== Mouse blood reticulocytes: erythroid-specific Maea knockout versus wild type ==

MAEA is one of the RING-type subunits of the CTLH (GID) complex, a multisubunit ubiquitin ligase. In this study the complex is proposed to clear RNA-regulatory proteins during late red cell development. Maea was deleted in erythroid cells with EpoR-Cre, and sorted blood reticulocytes were compared with those of wild-type controls.

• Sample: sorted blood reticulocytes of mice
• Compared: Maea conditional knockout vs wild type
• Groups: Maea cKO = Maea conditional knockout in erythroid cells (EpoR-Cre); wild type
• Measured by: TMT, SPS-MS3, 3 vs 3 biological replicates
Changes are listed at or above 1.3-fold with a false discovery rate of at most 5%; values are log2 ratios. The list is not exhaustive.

Of 1998 proteins tested, 62 were higher and 38 lower in “Maea cKO” than in “wild type”.

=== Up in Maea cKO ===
{"gene": "Mkln1", "protein_name": "Muskelin", "log2_ratio": "+2.1", "replicates_agreeing": "3/3"}
{"gene": "Abcc5", "protein_name": "ATP-binding cassette sub-family C member 5", "log2_ratio": "+1.6", "replicates_agreeing": "3/3"}
{"gene": "Nufip2", "protein_name": "FMR1-interacting protein NUFIP2", "log2_ratio": "+1.4", "replicates_agreeing": "3/3"}
{"gene": "Usp32", "protein_name": "Ubiquitin carboxyl-terminal hydrolase 32", "log2_ratio": "+1.1", "replicates_agreeing": "3/3"}
{"gene": "Hspbp1", "protein_name": "Hsp70-binding protein 1", "log2_ratio": "+1.0", "replicates_agreeing": "3/3"}
{"gene": "Uap1", "protein_name": "UDP-N-acetylhexosamine pyrophosphorylase", "log2_ratio": "+0.9", "replicates_agreeing": "3/3"}
{"gene": "Ubap2", "protein_name": "Ubiquitin-associated protein 2", "log2_ratio": "+0.9", "replicates_agreeing": "3/3"}
{"gene": "Isyna1", "protein_name": "Inositol-3-phosphate synthase 1", "log2_ratio": "+0.9", "replicates_agreeing": "3/3"}
{"gene": "Ppat", "protein_name": "Amidophosphoribosyltransferase", "log2_ratio": "+0.9", "replicates_agreeing": "3/3"}
{"gene": "Cdk2", "protein_name": "Cyclin-dependent kinase 2", "log2_ratio": "+0.9", "replicates_agreeing": "3/3"}
{"gene": "Clip1", "protein_name": "CAP-Gly domain-containing linker protein 1", "log2_ratio": "+0.8", "replicates_agreeing": "3/3"}
{"gene": "Caprin1", "protein_name": "Caprin-1", "log2_ratio": "+0.8", "replicates_agreeing": "3/3"}
{"gene": "Gid8", "protein_name": "Glucose-induced degradation protein 8 homolog", "log2_ratio": "+0.8", "replicates_agreeing": "3/3"}
{"gene": "Fdps", "protein_name": "Farnesyl pyrophosphate synthase", "log2_ratio": "+0.7", "replicates_agreeing": "3/3"}
{"gene": "Tjp1", "protein_name": "Tight junction protein 1", "log2_ratio": "+0.7", "replicates_agreeing": "3/3"}
{"gene": "Atxn2", "protein_name": "Ataxin-2", "log2_ratio": "+0.7", "replicates_agreeing": "3/3"}
{"gene": "Wdr26", "protein_name": "WD repeat-containing protein 26", "log2_ratio": "+0.7", "replicates_agreeing": "3/3"}
{"gene": "Gemin5", "protein_name": "Gem-associated protein 5", "log2_ratio": "+0.7", "replicates_agreeing": "3/3"}
{"gene": "Gch1", "protein_name": "GTP cyclohydrolase 1", "log2_ratio": "+0.7", "replicates_agreeing": "3/3"}
{"gene": "Atxn2l", "protein_name": "Ataxin-2-like protein", "log2_ratio": "+0.7", "replicates_agreeing": "3/3"}
{"gene": "Tnrc6b", "protein_name": "Trinucleotide repeat-containing gene 6B protein", "log2_ratio": "+0.7", "replicates_agreeing": "3/3"}
{"gene": "Ranbp10", "protein_name": "Ran-binding protein 10", "log2_ratio": "+0.7", "replicates_agreeing": "3/3"}
{"gene": "Prxl2a", "protein_name": "Peroxiredoxin-like 2 activated in M-CSF stimulated monocytes", "log2_ratio": "+0.7", "replicates_agreeing": "3/3"}
{"gene": "Csde1", "protein_name": "Cold shock domain-containing protein E1", "log2_ratio": "+0.7", "replicates_agreeing": "3/3"}
{"gene": "Gart", "protein_name": "Trifunctional purine biosynthetic protein adenosine-3", "log2_ratio": "+0.6", "replicates_agreeing": "3/3"}
{"gene": "Pcyt2", "protein_name": "Ethanolamine-phosphate cytidylyltransferase", "log2_ratio": "+0.6", "replicates_agreeing": "3/3"}
{"gene": "Adss2", "protein_name": "Adenylosuccinate synthetase isozyme 2", "log2_ratio": "+0.6", "replicates_agreeing": "3/3"}
{"gene": "G3bp2", "protein_name": "Ras GTPase-activating protein-binding protein 2", "log2_ratio": "+0.6", "replicates_agreeing": "3/3"}
{"gene": "Clasp2", "protein_name": "CLIP-associating protein 2", "log2_ratio": "+0.6", "replicates_agreeing": "3/3"}
{"gene": "Tfg", "protein_name": "TFG protein", "log2_ratio": "+0.6", "replicates_agreeing": "3/3"}
{"gene": "Arfgef2", "protein_name": "Brefeldin A-inhibited guanine nucleotide-exchange protein 2", "log2_ratio": "+0.5", "replicates_agreeing": "3/3"}
{"gene": "Fryl", "protein_name": "FRY-like transcription coactivator", "log2_ratio": "+0.5", "replicates_agreeing": "3/3"}
{"gene": "Gemin2", "protein_name": "Gem-associated protein 2", "log2_ratio": "+0.5", "replicates_agreeing": "3/3"}
{"gene": "Cluh", "protein_name": "Clustered mitochondria protein homolog", "log2_ratio": "+0.5", "replicates_agreeing": "3/3"}
{"gene": "Nedd1", "protein_name": "Protein NEDD1", "log2_ratio": "+0.5", "replicates_agreeing": "3/3"}
{"gene": "Syncrip", "protein_name": "Heterogeneous nuclear ribonucleoprotein Q", "log2_ratio": "+0.5", "replicates_agreeing": "3/3"}
{"gene": "Smn1", "protein_name": "Survival motor neuron protein", "log2_ratio": "+0.5", "replicates_agreeing": "3/3"}
{"gene": "Tdrd3", "protein_name": "Tudor domain-containing protein 3", "log2_ratio": "+0.5", "replicates_agreeing": "3/3"}
{"gene": "Usp10", "protein_name": "Ubiquitin carboxyl-terminal hydrolase 10", "log2_ratio": "+0.4", "replicates_agreeing": "3/3"}
{"gene": "Lrrfip2", "protein_name": "Leucine-rich repeat flightless-interacting protein 2", "log2_ratio": "+0.4", "replicates_agreeing": "3/3"}
{"gene": "Snx27", "protein_name": "Sorting nexin-27", "log2_ratio": "+0.4", "replicates_agreeing": "3/3"}
{"gene": "Txlna", "protein_name": "Alpha-taxilin", "log2_ratio": "+0.4", "replicates_agreeing": "3/3"}
{"gene": "Hnrnpr", "protein_name": "Heterogeneous nuclear ribonucleoprotein R", "log2_ratio": "+0.4", "replicates_agreeing": "3/3"}
{"gene": "Itsn2", "protein_name": "Intersectin-2", "log2_ratio": "+0.4", "replicates_agreeing": "3/3"}
{"gene": "Ap1g1", "protein_name": "AP-1 complex subunit gamma-1", "log2_ratio": "+0.4", "replicates_agreeing": "3/3"}
{"gene": "Cnot10", "protein_name": "CCR4-NOT transcription complex subunit 10", "log2_ratio": "+0.4", "replicates_agreeing": "3/3"}
{"gene": "Hsph1", "protein_name": "Heat shock protein 105 kDa", "log2_ratio": "+0.4", "replicates_agreeing": "3/3"}
{"gene": "Ubap2l", "protein_name": "Ubiquitin-associated protein 2-like", "log2_ratio": "+0.4", "replicates_agreeing": "3/3"}
{"gene": "Cnot2", "protein_name": "CCR4-NOT transcription complex subunit 2", "log2_ratio": "+0.4", "replicates_agreeing": "3/3"}
{"gene": "Micall2", "protein_name": "MICAL-like protein 2", "log2_ratio": "+0.4", "replicates_agreeing": "3/3"}
{"gene": "Sec31a", "protein_name": "Protein transport protein Sec31A", "log2_ratio": "+0.4", "replicates_agreeing": "3/3"}
{"gene": "Apbb1ip", "protein_name": "Amyloid beta A4 precursor protein-binding family B member 1-interacting protein", "log2_ratio": "+0.4", "replicates_agreeing": "3/3"}
{"gene": "Ddx39b", "protein_name": "Spliceosome RNA helicase Ddx39b", "log2_ratio": "+0.4", "replicates_agreeing": "3/3"}
{"gene": "Cnot1", "protein_name": "CCR4-NOT transcription complex subunit 1", "log2_ratio": "+0.4", "replicates_agreeing": "3/3"}
{"gene": "Gmps", "protein_name": "GMP synthase [glutamine-hydrolyzing]", "log2_ratio": "+0.4", "replicates_agreeing": "3/3"}
{"gene": "Txnrd1", "protein_name": "Thioredoxin reductase 1, cytoplasmic", "log2_ratio": "+0.4", "replicates_agreeing": "3/3"}
{"gene": "Arfgef1", "protein_name": "Brefeldin A-inhibited guanine nucleotide-exchange protein 1", "log2_ratio": "+0.4", "replicates_agreeing": "3/3"}
{"gene": "Fxr1", "protein_name": "RNA-binding protein FXR1", "log2_ratio": "+0.4", "replicates_agreeing": "3/3"}
{"gene": "Arhgef7", "protein_name": "Rho guanine nucleotide exchange factor 7", "log2_ratio": "+0.4", "replicates_agreeing": "3/3"}
{"gene": "Ythdf1", "protein_name": "YTH domain-containing family protein 1", "log2_ratio": "+0.4", "replicates_agreeing": "3/3"}
{"gene": "Usp24", "protein_name": "Ubiquitinyl hydrolase 1", "log2_ratio": "+0.4", "replicates_agreeing": "3/3"}
{"gene": "Wasf2", "protein_name": "Actin-binding protein WASF2", "log2_ratio": "+0.4", "replicates_agreeing": "3/3"}

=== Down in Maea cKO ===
{"gene": "Eif4h", "protein_name": "Eukaryotic translation initiation factor 4H", "log2_ratio": -1.1, "replicates_agreeing": "3/3"}
{"gene": "Asns", "protein_name": "Asparagine synthetase [glutamine-hydrolyzing]", "log2_ratio": -1.1, "replicates_agreeing": "3/3"}
{"gene": "Ahsp", "protein_name": "Alpha-hemoglobin-stabilizing protein", "log2_ratio": -1.0, "replicates_agreeing": "3/3"}
{"gene": "Naa40", "protein_name": "N-alpha-acetyltransferase 40", "log2_ratio": -0.9, "replicates_agreeing": "3/3"}
{"gene": "Asb1", "protein_name": "Ankyrin repeat and SOCS box protein 1", "log2_ratio": -0.7, "replicates_agreeing": "3/3"}
{"gene": "Rrm1", "protein_name": "Ribonucleoside-diphosphate reductase large subunit", "log2_ratio": -0.6, "replicates_agreeing": "3/3"}
{"gene": "Tbcel", "protein_name": "Tubulin-specific chaperone cofactor E-like protein", "log2_ratio": -0.6, "replicates_agreeing": "3/3"}
{"gene": "Rab43", "protein_name": "Ras-related protein Rab-43", "log2_ratio": -0.6, "replicates_agreeing": "3/3"}
{"gene": "Trim10", "protein_name": "Tripartite motif-containing protein 10", "log2_ratio": -0.6, "replicates_agreeing": "3/3"}
{"gene": "Dctn2", "protein_name": "Dynactin subunit 2", "log2_ratio": -0.5, "replicates_agreeing": "3/3"}
{"gene": "Ube2c", "protein_name": "Ubiquitin-conjugating enzyme E2 C", "log2_ratio": -0.5, "replicates_agreeing": "3/3"}
{"gene": "Elp3", "protein_name": "Elongator complex protein 3", "log2_ratio": -0.5, "replicates_agreeing": "3/3"}
{"gene": "Btf3", "protein_name": "Transcription factor BTF3", "log2_ratio": -0.5, "replicates_agreeing": "3/3"}
{"gene": "Ybx3", "protein_name": "Y-box-binding protein 3", "log2_ratio": -0.5, "replicates_agreeing": "3/3"}
{"gene": "Ftl1", "protein_name": "Ferritin", "log2_ratio": -0.5, "replicates_agreeing": "3/3"}
{"gene": "Rpl36a", "protein_name": "Large ribosomal subunit protein eL42", "log2_ratio": -0.5, "replicates_agreeing": "3/3"}
{"gene": "Nub1", "protein_name": "NEDD8 ultimate buster 1", "log2_ratio": -0.5, "replicates_agreeing": "3/3"}
{"gene": "Rpl14", "protein_name": "Large ribosomal subunit protein eL14", "log2_ratio": -0.5, "replicates_agreeing": "3/3"}
{"gene": "Parvb", "protein_name": "Beta-parvin", "log2_ratio": -0.4, "replicates_agreeing": "3/3"}
{"gene": "Map2k3", "protein_name": "Dual specificity mitogen-activated protein kinase kinase 3", "log2_ratio": -0.4, "replicates_agreeing": "3/3"}
{"gene": "Ube2t", "protein_name": "Ubiquitin-conjugating enzyme E2 T", "log2_ratio": -0.4, "replicates_agreeing": "3/3"}
{"gene": "Rpl21", "protein_name": "Large ribosomal subunit protein eL21", "log2_ratio": -0.4, "replicates_agreeing": "3/3"}
{"gene": "Rpl6", "protein_name": "Large ribosomal subunit protein eL6", "log2_ratio": -0.4, "replicates_agreeing": "3/3"}
{"gene": "Elp1", "protein_name": "Elongator complex protein 1", "log2_ratio": -0.4, "replicates_agreeing": "3/3"}
{"gene": "Rpl17", "protein_name": "Large ribosomal subunit protein uL22", "log2_ratio": -0.4, "replicates_agreeing": "3/3"}
{"gene": "Rpl35", "protein_name": "Large ribosomal subunit protein uL29", "log2_ratio": -0.4, "replicates_agreeing": "3/3"}
{"gene": "Rpl7a", "protein_name": "Large ribosomal subunit protein eL8", "log2_ratio": -0.4, "replicates_agreeing": "3/3"}
{"gene": "Stmn2", "protein_name": "Stathmin-2", "log2_ratio": -0.4, "replicates_agreeing": "3/3"}
{"gene": "Fth1", "protein_name": "Ferritin heavy chain", "log2_ratio": -0.4, "replicates_agreeing": "3/3"}
{"gene": "Copb2", "protein_name": "Coatomer subunit beta'", "log2_ratio": -0.4, "replicates_agreeing": "3/3"}
{"gene": "Rbbp7", "protein_name": "Histone-binding protein RBBP7", "log2_ratio": -0.4, "replicates_agreeing": "3/3"}
{"gene": "Rangap1", "protein_name": "Ran GTPase-activating protein 1", "log2_ratio": -0.4, "replicates_agreeing": "3/3"}
{"gene": "Fbxo9", "protein_name": "F-box only protein 9", "log2_ratio": -0.4, "replicates_agreeing": "3/3"}
{"gene": "Gatm", "protein_name": "Glycine amidinotransferase, mitochondrial", "log2_ratio": -0.4, "replicates_agreeing": "3/3"}
{"gene": "Rpl11", "protein_name": "Large ribosomal subunit protein uL5", "log2_ratio": -0.4, "replicates_agreeing": "3/3"}
{"gene": "Jpt1", "protein_name": "Jupiter microtubule associated homolog 1", "log2_ratio": -0.4, "replicates_agreeing": "3/3"}
{"gene": "Nubp1", "protein_name": "Cytosolic Fe-S cluster assembly factor NUBP1", "log2_ratio": -0.4, "replicates_agreeing": "3/3"}
{"gene": "Rpl23", "protein_name": "Large ribosomal subunit protein uL14", "log2_ratio": -0.4, "replicates_agreeing": "3/3"}

Several stress-granule and P-body proteins are higher without Maea, among them NUFIP2, caprin-1, ataxin-2, ataxin-2-like, G3BP2, CSDE1 and TNRC6B. Other CTLH components also accumulate: muskelin, GID8, WDR26 and RANBP10. This suggests the ligase normally limits the levels of some of its own subunits.